Pre-mRNA-splicing factor RBM22 (rbm22), Danio rerio [Q6NZZ9]

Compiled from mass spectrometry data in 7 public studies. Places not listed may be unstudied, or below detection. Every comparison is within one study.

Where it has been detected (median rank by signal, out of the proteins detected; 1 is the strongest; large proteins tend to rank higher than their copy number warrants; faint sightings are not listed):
retina [#640 of 1300 (1 study)]
PAC2 cells [#2100 of 6400 (1 study)]
embryo [#2100 of 5700 (2 studies, 1800 to 2300)]
larval trunk [#2100 of 5700 (1 study)]
larva [#2600 of 6000 (1 study)]
liver [#3000 of 5200 (1 study)]